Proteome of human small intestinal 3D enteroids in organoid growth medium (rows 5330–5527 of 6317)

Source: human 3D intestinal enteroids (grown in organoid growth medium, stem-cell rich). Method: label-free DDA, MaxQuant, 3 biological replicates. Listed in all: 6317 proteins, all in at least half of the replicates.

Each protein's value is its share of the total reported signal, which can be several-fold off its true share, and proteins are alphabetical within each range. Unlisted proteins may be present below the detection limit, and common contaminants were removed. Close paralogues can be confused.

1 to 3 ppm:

| gene | protein name |
| --- | --- |
| ABCD4 | Lysosomal cobalamin transporter ABCD4 |
| ACE | Angiotensin-converting enzyme |
| ACTA2/ACTG2 | Actin, aortic smooth muscle |
| ACY3 | N-acyl-aromatic-L-amino acid amidohydrolase (carboxylate-forming) |
| ADAM17 | Disintegrin and metalloproteinase domain-containing protein 17 |
| AIG1 | Androgen-induced gene 1 protein |
| ANO9 | Anoctamin-9 |
| ARFRP1 | ADP-ribosylation factor-related protein 1 |
| ARHGEF37 | Rho guanine nucleotide exchange factor 37 |
| ATG4B | Cysteine protease ATG4B |
| ATP10B | Phospholipid-transporting ATPase VB |
| ATP2B3/ATP2B2 | Plasma membrane calcium-transporting ATPase 3 |
| ATP7A | Copper-transporting ATPase 1 |
| ATXN3 | Ataxin-3 |
| BECN1 | Beclin-1 |
| BLOC1S6 | Biogenesis of lysosome-related organelles complex 1 subunit 6 |
| BMP2K | BMP-2-inducible protein kinase |
| BMP4 | Bone morphogenetic protein 4 |
| BMP7 | Bone morphogenetic protein 7 |
| BOK | Bcl-2-related ovarian killer protein |
| BRD8 | Bromodomain-containing protein 8 |
| BTD | Biotinidase |
| CACFD1 | Calcium channel flower homolog |
| CALCOCO2 | Calcium-binding and coiled-coil domain-containing protein 2 |
| CARNMT1 | Carnosine N-methyltransferase |
| CAVIN3 | Caveolae-associated protein 3 |
| CBL | E3 ubiquitin-protein ligase CBL |
| CCDC32 | Coiled-coil domain-containing protein 32 |
| CCDC85C | Coiled-coil domain-containing protein 85C |
| CDC42EP2 | Cdc42 effector protein 2 |
| CDK12 | Cyclin-dependent kinase 12 |
| CDKN2AIPNL | CDKN2AIP N-terminal-like protein |
| CDYL | Chromodomain Y-like protein |
| CFAP36 | Cilia- and flagella-associated protein 36 |
| CFAP97 | Cilia- and flagella-associated protein 97 |
| CHAF1A | Chromatin assembly factor 1 subunit A |
| CHM | Rab proteins geranylgeranyltransferase component A 1 |
| CLDN15 | Claudin-15 |
| CMTR2 | Cap-specific mRNA (nucleoside-2'-O-)-methyltransferase 2 |
| CRTC3 | CREB-regulated transcription coactivator 3 |
| CXXC1 | CXXC-type zinc finger protein 1 |
| CYBRD1 | Plasma membrane ascorbate-dependent reductase CYBRD1 |
| CYTH2/CYTH1 | Cytohesin-2 |
| DCAF10 | DDB1- and CUL4-associated factor 10 |
| DDX10 | Probable ATP-dependent RNA helicase DDX10 |
| DDX60 | Probable ATP-dependent RNA helicase DDX60 |
| DICER1 | Endoribonuclease Dicer |
| DNAJC21 | DnaJ homolog subfamily C member 21 |
| DRAM2 | DNA damage-regulated autophagy modulator protein 2 |
| DTWD2 | tRNA-uridine aminocarboxypropyltransferase 2 |
| DUS1L | tRNA-dihydrouridine(16/17) synthase [NAD(P)(+)]-like |
| DUS2 | tRNA-dihydrouridine(20) synthase [NAD(P)+]-like |
| EEF2K | Eukaryotic elongation factor 2 kinase |
| EFNB2 | Ephrin-B2 |
| ENTPD5 | Nucleoside diphosphate phosphatase ENTPD5 |
| F10 | Coagulation factor X |
| FAM210B | Protein FAM210B, mitochondrial |
| FAM83G | Protein FAM83G |
| FBXL6 | F-box/LRR-repeat protein 6 |
| FERMT3 | Fermitin family homolog 3 |
| FGD6 | FYVE, RhoGEF and PH domain-containing protein 6 |
| FGFR1OP2 | FGFR1 oncogene partner 2 |
| GIT2 | ARF GTPase-activating protein GIT2 |
| GJB1 | Gap junction beta-1 protein |
| GMIP | GEM-interacting protein |
| GNB1L | Guanine nucleotide-binding protein subunit beta-like protein 1 |
| GOLGA7 | Golgin subfamily A member 7 |
| GRAMD1B | Protein Aster-B |
| GTF2A2 | Transcription initiation factor IIA subunit 2 |
| GTF2E2 | Transcription initiation factor IIE subunit beta |
| GULP1 | PTB domain-containing engulfment adapter protein 1 |
| HELZ2 | 3'-5' exoribonuclease HELZ2 |
| HIRIP3 | HIRA-interacting protein 3 |
| HPS1 | BLOC-3 complex member HPS1 |
| HPS3 | BLOC-2 complex member HPS3 |
| IKBKB | Inhibitor of nuclear factor kappa-B kinase subunit beta |
| IMPDH1 | Inosine-5'-monophosphate dehydrogenase 1 |
| ISG20 | Interferon-stimulated gene 20 kDa protein |
| ITGA9 | Integrin alpha-9 |
| KDM4B | Lysine-specific demethylase 4B |
| KIAA1191 | Putative monooxygenase p33MONOX |
| KLK11 | Kallikrein-11 |
| MAEA | E3 ubiquitin-protein transferase MAEA |
| MALSU1 | Mitochondrial assembly of ribosomal large subunit protein 1 |
| MAP2K7 | Dual specificity mitogen-activated protein kinase kinase 7 |
| MAP3K6 | Mitogen-activated protein kinase kinase kinase 6 |
| MAP7D1 | MAP7 domain-containing protein 1 |
| MID1 | E3 ubiquitin-protein ligase Midline-1 |
| MNAT1 | CDK-activating kinase assembly factor MAT1 |
| MOCS3 | Adenylyltransferase and sulfurtransferase MOCS3 |
| MRPL52 | Large ribosomal subunit protein mL52 |
| MSN | Moesin |
| MSRB2 | Methionine-R-sulfoxide reductase B2, mitochondrial |
| MTG1 | Mitochondrial ribosome-associated GTPase 1 |
| MTR | Methionine synthase |
| MYCBP2 | E3 ubiquitin-protein ligase MYCBP2 |
| NDUFAF6 | NADH dehydrogenase (ubiquinone) complex I, assembly factor 6 |
| NF2 | Merlin |
| NFRKB | Nuclear factor related to kappa-B-binding protein |
| NGLY1 | Peptide-N(4)-(N-acetyl-beta-glucosaminyl)asparagine amidase |
| NHLRC3 | NHL repeat-containing protein 3 |
| NLRP6 | NACHT, LRR and PYD domains-containing protein 6 |
| NOTCH2 | Neurogenic locus notch homolog protein 2 |
| NRBF2 | Nuclear receptor-binding factor 2 |
| NRP2 | Neuropilin-2 |
| NSMCE4A | Non-structural maintenance of chromosomes element 4 homolog A |
| NSUN4 | 5-cytosine rRNA methyltransferase NSUN4 |
| NT5E | 5'-nucleotidase |
| ONECUT3 | One cut domain family member 3 |
| OTC | Ornithine transcarbamylase, mitochondrial |
| P2RX4 | P2X purinoceptor 4 |
| PAG1 | Phosphoprotein associated with glycosphingolipid-enriched microdomains 1 |
| PAN2 | PAN2-PAN3 deadenylation complex catalytic subunit PAN2 |
| PANK2 | Pantothenate kinase 2, mitochondrial |
| PCDH7 | Protocadherin-7 |
| PDE6D | Retinal rod rhodopsin-sensitive cGMP 3',5'-cyclic phosphodiesterase subunit delta |
| POLR3C | DNA-directed RNA polymerase III subunit RPC3 |
| PPP1R37 | Protein phosphatase 1 regulatory subunit 37 |
| PRELP | Prolargin |
| PREPL | Prolyl endopeptidase-like |
| PRPF39 | Pre-mRNA-processing factor 39 |
| PTPRG | Receptor-type tyrosine-protein phosphatase gamma |
| QRSL1 | Glutamyl-tRNA(Gln) amidotransferase subunit A, mitochondrial |
| RAB11FIP5 | Rab11 family-interacting protein 5 |
| RAB34 | Ras-related protein Rab-34 |
| RAB43 | Ras-related protein Rab-43 |
| RAF1 | RAF proto-oncogene serine/threonine-protein kinase |
| RAI14 | Ankycorbin |
| RALGAPA1 | Ral GTPase-activating protein subunit alpha-1 |
| RAP1GAP | Rap1 GTPase-activating protein 1 |
| RASA4/RASA4B | Ras GTPase-activating protein 4 |
| RBM33 | RNA-binding protein 33 |
| RBM45 | RNA-binding protein 45 |
| RBMS2/RBMS1 | RNA-binding motif, single-stranded-interacting protein 2 |
| RBMXL1 | RNA binding motif protein, X-linked-like-1 |
| REG4 | Regenerating islet-derived protein 4 |
| RGS10 | Regulator of G-protein signaling 10 |
| RHBDD1 | Rhomboid-related protein 4 |
| RPP25L | Ribonuclease P protein subunit p25-like protein |
| RSRC2 | Arginine/serine-rich coiled-coil protein 2 |
| RTL8C/RTL8B | Retrotransposon Gag-like protein 8C |
| SBF2 | Myotubularin-related protein 13 |
| SCAI | Protein SCAI |
| SDCBP2 | Syntenin-2 |
| SERPINA3 | Alpha-1-antichymotrypsin |
| SHB | SH2 domain-containing adapter protein B |
| SIPA1L1 | Signal-induced proliferation-associated 1-like protein 1 |
| SIRT2 | NAD-dependent protein deacetylase sirtuin-2 |
| SLC19A3 | Thiamine transporter 2 |
| SLC29A1 | Equilibrative nucleoside transporter 1 |
| SLC5A3 | Sodium/myo-inositol cotransporter |
| SMARCA1 | SWI/SNF-related matrix-associated actin-dependent regulator of chromatin subfamily A member 1 |
| SMARCAL1 | SWI/SNF-related matrix-associated actin-dependent regulator of chromatin subfamily A-like protein 1 |
| SMOC2 | SPARC-related modular calcium-binding protein 2 |
| SMYD5 | Protein-lysine N-trimethyltransferase SMYD5 |
| SNRNP27 | U4/U6.U5 small nuclear ribonucleoprotein 27 kDa protein |
| SNX15 | Sorting nexin-15 |
| SOS1 | Son of sevenless homolog 1 |
| SP110 | Sp110 nuclear body protein |
| SPATS2 | Spermatogenesis-associated serine-rich protein 2 |
| SPC25 | Kinetochore protein Spc25 |
| SPPL2B | Signal peptide peptidase-like 2B |
| SRD5A3 | Polyprenal reductase |
| STARD3NL | STARD3 N-terminal-like protein |
| STK16 | Serine/threonine-protein kinase 16 |
| STK25 | Serine/threonine-protein kinase 25 |
| STXBP5 | Syntaxin-binding protein 5 |
| SZT2 | KICSTOR complex protein SZT2 |
| TAF10 | Transcription initiation factor TFIID subunit 10 |
| TAF5L | TAF5-like RNA polymerase II p300/CBP-associated factor-associated factor 65 kDa subunit 5L |
| TECPR1 | Tectonin beta-propeller repeat-containing protein 1 |
| TFF3 | Trefoil factor 3 |
| THADA | tRNA (32-2'-O)-methyltransferase regulator THADA |
| TJAP1 | Tight junction-associated protein 1 |
| TLCD3A | TLC domain-containing protein 3A |
| TMC6 | Transmembrane channel-like protein 6 |
| TMED8 | Protein TMED8 |
| TMEM181 | Transmembrane protein 181 |
| TMEM186 | Transmembrane protein 186 |
| TMEM62 | Transmembrane protein 62 |
| TNIP1 | TNFAIP3-interacting protein 1 |
| TRAF6 | TNF receptor-associated factor 6 |
| TRAPPC6A | Trafficking protein particle complex subunit 6A |
| TRIM26 | Tripartite motif-containing protein 26 |
| TUBGCP4 | Gamma-tubulin complex component 4 |
| TYMP | Thymidine phosphorylase |
| UBL7 | Ubiquitin-like protein 7 |
| UCKL1 | Uridine-cytidine kinase-like 1 |
| USF2 | Upstream stimulatory factor 2 |
| UVRAG | UV radiation resistance-associated gene protein |
| VPS41 | Vacuolar protein sorting-associated protein 41 homolog |
| VRK2 | Serine/threonine-protein kinase VRK2 |
| WDR20 | WD repeat-containing protein 20 |
| WDTC1 | WD and tetratricopeptide repeats protein 1 |
| YEATS4 | YEATS domain-containing protein 4 |
| YPEL5 | Protein yippee-like 5 |
| YTHDF1 | YTH domain-containing family protein 1 |
| ZFYVE27 | Protrudin |